Title: HTS1 (Histidine--tRNA ligase, mitochondrial), Saccharomyces cerevisiae

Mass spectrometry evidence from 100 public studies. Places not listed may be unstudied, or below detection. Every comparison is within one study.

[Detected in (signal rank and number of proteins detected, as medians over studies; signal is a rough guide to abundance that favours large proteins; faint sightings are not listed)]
  cultured cells  rank 370 of 2800 (91 studies, middle half 270 to 500)
  colonies  rank 570 of 2500 (1 study)
  meiotic cells  rank 680 of 2600 (1 study)

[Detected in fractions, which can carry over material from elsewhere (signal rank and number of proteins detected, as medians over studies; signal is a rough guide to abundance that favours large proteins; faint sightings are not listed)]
  cultured cells, cytosol  rank 270 of 2600 (1 study)
  cultured cells, soluble fraction  rank 270 of 2200 (4 studies, 200 to 370)
  cultured cells, monosome fraction F1  rank 250 of 1000 (1 study)
  cultured cells, polysome fraction F2 (disomes)  rank 250 of 920 (1 study)
  cultured cells, polysome fraction F4  rank 230 of 810 (1 study)
  cultured cells, insoluble fraction  rank 460 of 3000 (2 studies, 420 to 490)
  cultured cells, polysome fraction F3  rank 250 of 840 (1 study)
  cultured cells, chromatin  rank 590 of 4300 (2 studies, 410 to 770)
  cultured cells, nucleus  rank 580 of 3400 (2 studies, 460 to 690)
  cultured cells, 78,000 g pellet  rank 560 of 2800 (1 study)
  cultured cells, 3,000 g pellet  rank 670 of 3900 (1 study)
  cultured cells, 24,000 g pellet  rank 640 of 3400 (1 study)
  cultured cells, 1,000 g pellet  rank 680 of 3900 (1 study)
  cultured cells, 12,000 g pellet  rank 710 of 3600 (1 study)
  cultured cells, 6,000 g pellet  rank 840 of 4000 (1 study)
  cultured cells, mitochondria  rank 930 of 4100 (1 study)

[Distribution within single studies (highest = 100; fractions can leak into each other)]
  fractions of cultured cells: whole 100, crude membranes 17, ER membranes, Rtn1 immunoisolation 11, carbonate-washed membranes 6
  fractions of cultured cells: cytosol 100, 3,000 g pellet 39, 1,000 g pellet 37, 6,000 g pellet 26, down to 12,000 g pellet 24

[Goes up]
  clarified lysate of Saccharomyces cerevisiae BY4742 cells from log-phase culture; desiccated and rehydrated soluble fraction vs total lysate: 1.6-fold (n=3)

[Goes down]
  wild-type Saccharomyces cerevisiae cells grown in SCD medium; tunicamycin (4 h) vs untreated: 1.5-fold (n=4)
  Saccharomyces cerevisiae cells; ethanol vs glucose as carbon source, wild type: 1.5-fold (n=4)
  mitochondria isolated from Saccharomyces cerevisiae YPH499 cells; 37 °C vs 23 °C in wild type: 1.5-fold (n=4)

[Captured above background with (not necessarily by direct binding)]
  FTP affinity purifications from Saccharomyces cerevisiae cells; wild-type uS5-FTP pull-down vs FTP alone: quantified only in uS5 wild type (n=4)

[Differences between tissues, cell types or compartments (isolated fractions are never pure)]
  high-speed sedimentation fractions of cross-linked lysate of Saccharomyces cerevisiae cells expressing Myc-tagged Tpk3; pellet vs supernatant fraction, unstressed: 6.9-fold lower (n=3)
  Saccharomyces cerevisiae cells expressing Elo3 bait grown in SCD complete medium; Elo3-isolated ER membranes vs whole cell lysate: 5.4-fold lower (n=3)
  Saccharomyces cerevisiae cells expressing Rtn1 bait grown in SCD complete medium; Rtn1-isolated ER membranes vs whole cell lysate: 4.7-fold lower (n=3)